## ATP4B (Potassium-transporting ATPase subunit beta), Sus scrofa

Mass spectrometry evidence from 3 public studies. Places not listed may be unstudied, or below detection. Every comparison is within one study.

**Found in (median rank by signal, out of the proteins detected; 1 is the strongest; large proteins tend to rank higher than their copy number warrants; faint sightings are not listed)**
- right atrium; #3200 of 5200 (1 study)
- pancreas; #4600 of 6900 (1 study)

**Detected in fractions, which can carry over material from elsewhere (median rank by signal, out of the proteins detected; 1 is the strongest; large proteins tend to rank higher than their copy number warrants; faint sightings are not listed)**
- gastric parietal cells, stimulation-associated vesicles; #2 of 2400 (1 study)
- gastric parietal cells, tubulovesicles; #2 of 2400 (1 study)